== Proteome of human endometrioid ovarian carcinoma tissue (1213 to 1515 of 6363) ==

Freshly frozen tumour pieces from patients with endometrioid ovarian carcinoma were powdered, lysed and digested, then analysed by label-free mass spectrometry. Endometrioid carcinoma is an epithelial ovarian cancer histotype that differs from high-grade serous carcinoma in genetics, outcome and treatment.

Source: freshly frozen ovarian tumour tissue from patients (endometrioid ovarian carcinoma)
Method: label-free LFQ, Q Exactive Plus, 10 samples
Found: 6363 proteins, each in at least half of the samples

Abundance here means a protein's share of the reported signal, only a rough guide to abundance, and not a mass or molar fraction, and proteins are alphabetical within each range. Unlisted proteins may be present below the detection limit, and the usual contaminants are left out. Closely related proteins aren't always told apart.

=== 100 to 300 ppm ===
gene name	name
ABHD11	sn-1-specific diacylglycerol lipase ABHD11
ACP1	Low molecular weight phosphotyrosine protein phosphatase
ACTL6A	Actin-like protein 6A
AFM	Afamin
AHDC1	Transcription factor Gibbin
ALDH1B1	Aldehyde dehydrogenase X, mitochondrial
APOC1	Apolipoprotein C-I
ARF6	ADP-ribosylation factor 6
ATP1B1	Sodium/potassium-transporting ATPase subunit beta-1
ATP5F1D	ATP synthase F(1) complex subunit delta, mitochondrial
B2M	Beta-2-microglobulin
BCLAF1	Bcl-2-associated transcription factor 1
C11orf54	Ester hydrolase C11orf54
C8B	Complement component C8 beta chain
CDC5L	Cell division cycle 5-like protein
CHMP4B	Charged multivesicular body protein 4b
CIRBP	Cold-inducible RNA-binding protein
CKAP5	Cytoskeleton-associated protein 5
COL15A1	Collagen alpha-1(XV) chain
COPS2	COP9 signalosome complex subunit 2
COPS4	COP9 signalosome complex subunit 4
COX5B	Cytochrome c oxidase subunit 5B, mitochondrial
CRAT	Carnitine O-acetyltransferase
CUL3	Cullin-3
DAPK1	Death-associated protein kinase 1
DAZAP1	DAZ-associated protein 1
DDX42	ATP-dependent RNA helicase DDX42
DNAJA1	DnaJ homolog subfamily A member 1
ECI2	Enoyl-CoA delta isomerase 2
EIF1	Eukaryotic translation initiation factor 1
EIF3K	Eukaryotic translation initiation factor 3 subunit K
EIF4G2	Eukaryotic translation initiation factor 4 gamma 2
ELAPOR1	Endosome/lysosome-associated apoptosis and autophagy regulator 1
ELOB	Elongin-B
FERMT3	Fermitin family homolog 3
FHOD1	FH1/FH2 domain-containing protein 1
FKBP5	Peptidyl-prolyl cis-trans isomerase FKBP5
FKBP9	Peptidyl-prolyl cis-trans isomerase FKBP9
FREM2	FRAS1-related extracellular matrix protein 2
GNAS	Guanine nucleotide-binding protein G(s) subunit alpha isoforms XLas
GNG12	Guanine nucleotide-binding protein G(I)/G(S)/G(O) subunit gamma-12
GPX4	Phospholipid hydroperoxide glutathione peroxidase GPX4
HCFC1	Host cell factor 1
HDAC1	Histone deacetylase 1
HEXA	Beta-hexosaminidase subunit alpha
HIBADH	3-hydroxyisobutyrate dehydrogenase, mitochondrial
ITGB2	Integrin beta-2
ITGB4	Integrin beta-4
KIF13B	Kinesin-like protein KIF13B
LANCL1	Glutathione S-transferase LANCL1
LIMS1	LIM and senescent cell antigen-like-containing domain protein 1
LPCAT2	Lysophosphatidylcholine acyltransferase 2
LYPLA2	Acyl-protein thioesterase 2
NOLC1	Nucleolar and coiled-body phosphoprotein 1
NUP210	Nuclear pore membrane glycoprotein 210
NUP93	Nuclear pore complex protein Nup93
PAFAH1B3	Platelet-activating factor acetylhydrolase IB subunit alpha1
PARVA	Alpha-parvin
PCBD1	Pterin-4-alpha-carbinolamine dehydratase
PDCD6	Programmed cell death protein 6
PICALM	Phosphatidylinositol-binding clathrin assembly protein
PITPNA	Phosphatidylinositol transfer protein alpha isoform
PKP3	Plakophilin-3
PLA2G4A	Cytosolic phospholipase A2
PRMT5	Protein arginine N-methyltransferase 5
PSMB5	Proteasome subunit beta type-5
PSMD14	26S proteasome non-ATPase regulatory subunit 14
PSMD7	26S proteasome non-ATPase regulatory subunit 7
RCC1	Regulator of chromosome condensation
RNF40	E3 ubiquitin-protein ligase BRE1B
RPA1	Replication protein A 70 kDa DNA-binding subunit
SAE1	SUMO-activating enzyme subunit 1
SAMM50	Sorting and assembly machinery component 50 homolog
SARNP	SAP domain-containing ribonucleoprotein
SART3	Spliceosome associated factor 3, U4/U6 recycling protein
SCRIB	Protein scribble homolog
SDHB	Succinate dehydrogenase [ubiquinone] iron-sulfur subunit, mitochondrial
SLC3A2	Amino acid transporter heavy chain SLC3A2
SLFN5	Schlafen family member 5
SNX1	Sorting nexin-1
SPON1	Spondin-1
STIM1	Stromal interaction molecule 1
STT3B	Dolichyl-diphosphooligosaccharide--protein glycosyltransferase subunit STT3B
SUMF2	Inactive C-alpha-formylglycine-generating enzyme 2
TBCA	Tubulin-specific chaperone A
TCERG1	Transcription elongation regulator 1
TP53BP1	TP53-binding protein 1
TPD52	Tumor protein D52
TPPP3	Tubulin polymerization-promoting protein family member 3
UBE3A	Ubiquitin-protein ligase E3A
UCHL3	Ubiquitin carboxyl-terminal hydrolase isozyme L3
VPS26A	Vacuolar protein sorting-associated protein 26A
VPS4B	Vacuolar protein sorting-associated protein 4B
XRN2	5'-3' exoribonuclease 2

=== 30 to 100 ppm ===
gene	name
ABCF1	ATP-binding cassette sub-family F member 1
ABHD10	Palmitoyl-protein thioesterase ABHD10, mitochondrial
ACAA1	3-ketoacyl-CoA thiolase, peroxisomal
ACAD9	Complex I assembly factor ACAD9, mitochondrial
ACBD3	Golgi resident protein GCP60
ACSL1	Long-chain-fatty-acid--CoA ligase 1
ADAM10	Disintegrin and metalloproteinase domain-containing protein 10
ADD3	Gamma-adducin
ADSS2	Adenylosuccinate synthetase isozyme 2
AFG3L2	Mitochondrial inner membrane m-AAA protease component AFG3L2
ALDH16A1	Aldehyde dehydrogenase family 16 member A1
ANK3	Ankyrin-3
AP1M2	AP-1 complex subunit mu-2
APOD	Apolipoprotein D
ARFGEF1	Brefeldin A-inhibited guanine nucleotide-exchange protein 1
ARL6IP5	PRA1 family protein 3
ATP5MF	ATP synthase F(0) complex subunit f, mitochondrial
ATP5MG	ATP synthase F(0) complex subunit g, mitochondrial
ATP6V1H	V-type proton ATPase subunit H
BPIFB2	BPI fold-containing family B member 2
BROX	BRO1 domain-containing protein BROX
BST2	Bone marrow stromal antigen 2
C1R	Complement C1r subcomponent
C6	Complement component C6
C8A	Complement component C8 alpha chain
CAMK2D	Calcium/calmodulin-dependent protein kinase type II subunit delta
CBX5	Chromobox protein homolog 5
CCDC47	PAT complex subunit CCDC47
CD81	CD81 antigen
CFHR1	Complement factor H-related protein 1
CHCHD3	MICOS complex subunit MIC19
CHID1	Chitinase domain-containing protein 1
CHMP4A	Charged multivesicular body protein 4a
CISD1	CDGSH iron-sulfur domain-containing protein 1
CLEC3B	Tetranectin
CNN1	Calponin-1
CNOT1	CCR4-NOT transcription complex subunit 1
COPZ1	Coatomer subunit zeta-1
COX5A	Cytochrome c oxidase subunit 5A, mitochondrial
COX6B1	Cytochrome c oxidase subunit 6B1
CPSF6	Cleavage and polyadenylation specificity factor subunit 6
CRYL1	Lambda-crystallin homolog
CSDE1	Cold shock domain-containing protein E1
CSNK2A1/CSNK2A3	Casein kinase II subunit alpha
CSRP2	Cysteine and glycine-rich protein 2
CUL5	Cullin-5
DCXR	L-xylulose reductase
DDAH2	Putative hydrolase DDAH2
DDX21	Nucleolar RNA helicase 2
DDX46	Probable ATP-dependent RNA helicase DDX46
DHRS7	Dehydrogenase/reductase SDR family member 7
DIABLO	Diablo IAP-binding mitochondrial protein
DLG1	Disks large homolog 1
DNAJB11	DnaJ homolog subfamily B member 11
DNAJC13	DnaJ homolog subfamily C member 13
DNAJC8	DnaJ homolog subfamily C member 8
DPP7	Dipeptidyl peptidase 2
DYNC1LI1	Cytoplasmic dynein 1 light intermediate chain 1
DYNC1LI2	Cytoplasmic dynein 1 light intermediate chain 2
EIF3H	Eukaryotic translation initiation factor 3 subunit H
EMD	Emerin
EML2	Echinoderm microtubule-associated protein-like 2
ENO2	Gamma-enolase
EPB41	Protein 4.1
EXOC8	Exocyst complex component 8
FARP1	FERM, ARHGEF and pleckstrin domain-containing protein 1
FAU	Ubiquitin-like FUBI-ribosomal protein eS30 fusion protein
FKBP2	Peptidyl-prolyl cis-trans isomerase FKBP2
FMOD	Fibromodulin
G3BP2	Ras GTPase-activating protein-binding protein 2
GALE	UDP-glucose 4-epimerase
GALNT4	Polypeptide N-acetylgalactosaminyltransferase 4
GET3	ATPase GET3
GLB1	Beta-galactosidase
GLRX3	Glutaredoxin-3
GMPPB	Mannose-1-phosphate guanylyltransferase catalytic subunit beta
GNA11	Guanine nucleotide-binding protein subunit alpha-11
GOLM1	Golgi membrane protein 1
GORASP2	Golgi reassembly-stacking protein 2
GPS1	COP9 signalosome complex subunit 1
GRB2	Growth factor receptor-bound protein 2
GSTM2	Glutathione S-transferase Mu 2
GSTT1	Glutathione S-transferase theta-1
GUSB	Beta-glucuronidase
H1-10	Histone H1.10
H6PD	GDH/6PGL endoplasmic bifunctional protein
HCLS1	Hematopoietic lineage cell-specific protein
HDGFL2	Hepatoma-derived growth factor-related protein 2
HEBP2	Heme-binding protein 2
HMGA1	High mobility group protein HMG-I/HMG-Y
HMGB3	High mobility group protein B3
IFI30	Gamma-interferon-inducible lysosomal thiol reductase
IFITM3	Interferon-induced transmembrane protein 3
IGHV4-34/IGHV4-30-4/IGHV4-61/…	Immunoglobulin heavy variable 4-34
IGKV4-1	Immunoglobulin kappa variable 4-1
IPO9	Importin-9
ITGA2	Integrin alpha-2
ITGAV	Integrin alpha-V
JCHAIN	Immunoglobulin J chain
JPT2	Jupiter microtubule associated homolog 2
KLC1	Kinesin light chain 1
KPNA4	Importin subunit alpha-3
LGMN	Legumain
LRPAP1	Alpha-2-macroglobulin receptor-associated protein
LSM2	U6 snRNA-associated Sm-like protein LSm2
MAGOH	Protein mago nashi homolog
MAP1B	Microtubule-associated protein 1B
MDK	Midkine
MNDA	Myeloid cell nuclear differentiation antigen
MRC2	C-type mannose receptor 2
MUC6	Mucin-6
MX1	Interferon-induced GTP-binding protein Mx1
NAA15	N-alpha-acetyltransferase 15, NatA auxiliary subunit
NAE1	NEDD8-activating enzyme E1 regulatory subunit
NAPRT	Nicotinate phosphoribosyltransferase
NDUFA10	NADH dehydrogenase [ubiquinone] 1 alpha subcomplex subunit 10, mitochondrial
NDUFS2	NADH dehydrogenase [ubiquinone] iron-sulfur protein 2, mitochondrial
NHERF1	Na(+)/H(+) exchange regulatory cofactor NHE-RF1
NIPSNAP1	Protein NipSnap homolog 1
NIT1	Deaminated glutathione amidase
NMT1	Glycylpeptide N-tetradecanoyltransferase 1
NNMT	Nicotinamide N-methyltransferase
NSUN2	RNA cytosine C(5)-methyltransferase NSUN2
NUDT5	ADP-sugar pyrophosphatase
NUP155	Nuclear pore complex protein Nup155
OCIAD2	OCIA domain-containing protein 2
OLFML1	Olfactomedin-like protein 1
OXSR1	Serine/threonine-protein kinase OSR1
PABPN1/BCL2L2	Polyadenylate-binding protein 2
PCCB	Propionyl-CoA carboxylase beta chain, mitochondrial
PGAM5	Serine/threonine-protein phosphatase PGAM5, mitochondrial
PGR	Progesterone receptor
PLAA	Phospholipase A-2-activating protein
PLOD1	Procollagen-lysine,2-oxoglutarate 5-dioxygenase 1
PLXNB2	Plexin-B2
PMM2	Phosphomannomutase 2
PMPCA	Mitochondrial-processing peptidase subunit alpha
PNN	Pinin
PNPO	Pyridoxine-5'-phosphate oxidase
PPM1G	Protein phosphatase 1G
PPP1R12A	Protein phosphatase 1 regulatory subunit 12A
PPP2R2A/PPP2R2D	Serine/threonine-protein phosphatase 2A 55 kDa regulatory subunit B alpha isoform
PPT1	Palmitoyl-protein thioesterase 1
PRKACA	cAMP-dependent protein kinase catalytic subunit alpha
PRKRA	Interferon-inducible double-stranded RNA-dependent protein kinase activator A
PRPF6	Pre-mRNA-processing factor 6
PRPS2	Ribose-phosphate pyrophosphokinase 2
PRXL2A	Peroxiredoxin-like 2A
PSMB7	Proteasome subunit beta type-7
PSMD4	26S proteasome non-ATPase regulatory subunit 4
PTPN6	Tyrosine-protein phosphatase non-receptor type 6
PTPRC	Receptor-type tyrosine-protein phosphatase C
PYCARD	Apoptosis-associated speck-like protein containing a CARD
QPRT	Nicotinate-nucleotide pyrophosphorylase [carboxylating]
QSOX1	Sulfhydryl oxidase 1
RAB21	Ras-related protein Rab-21
RAC1/RAC3	Ras-related C3 botulinum toxin substrate 1
RANGRF	Ran guanine nucleotide release factor
RBM25	RNA-binding protein 25
RBM39	RNA-binding protein 39
RDX	Radixin
RPL38	Large ribosomal subunit protein eL38
RSU1	Ras suppressor protein 1
S100A10	Protein S100-A10
SDCBP	Syntenin-1
SEC16A	Protein transport protein Sec16A
SEC23A	Protein transport protein Sec23A
SEC24D	Protein transport protein Sec24D
SGPL1	Sphingosine-1-phosphate lyase 1
SH3BGRL3	SH3 domain-binding glutamic acid-rich-like protein 3
SLC25A10	Mitochondrial dicarboxylate carrier
SMARCA5	SWI/SNF-related matrix-associated actin-dependent regulator of chromatin subfamily A member 5
SMUG1	Single-strand selective monofunctional uracil DNA glycosylase
SNRNP40	U5 small nuclear ribonucleoprotein 40 kDa protein
SNRPA1	U2 small nuclear ribonucleoprotein A'
SNRPE	Small nuclear ribonucleoprotein E
SNRPF	Small nuclear ribonucleoprotein F
SNX5	Sorting nexin-5
SNX6	Sorting nexin-6
SPCS2	Signal peptidase complex subunit 2
SPR	Sepiapterin reductase
SRP68	Signal recognition particle subunit SRP68
SRPRA	Signal recognition particle receptor subunit alpha
SRPRB	Signal recognition particle receptor subunit beta
SSR1	Translocon-associated protein subunit alpha
SWAP70	Switch-associated protein 70
SYK	Tyrosine-protein kinase SYK
TACSTD2	Tumor-associated calcium signal transducer 2
TAP2	Antigen peptide transporter 2
TBL2	Transducin beta-like protein 2
TCEA1	Transcription elongation factor A protein 1
TECR	Very-long-chain enoyl-CoA reductase
TEX10	Testis-expressed protein 10
TFG	Protein TFG
TIMP1	Metalloproteinase inhibitor 1
TJP2	Tight junction protein 2
TMT1A	Thiol S-methyltransferase TMT1A
TMX1	Thioredoxin-related transmembrane protein 1
TNS1	Tensin-1
TNS3	Tensin-3
TOM1	Target of Myb1 membrane trafficking protein
TUBA4A	Tubulin alpha-4A chain
UBA3	NEDD8-activating enzyme E1 catalytic subunit
UBE2D3/UBE2D2	Ubiquitin-conjugating enzyme E2 D3
VAMP3	Vesicle-associated membrane protein 3
VAPB	Vesicle-associated membrane protein-associated protein B/C
VASP	Vasodilator-stimulated phosphoprotein
WFDC2	WAP four-disulfide core domain protein 2
XPO7	Exportin-7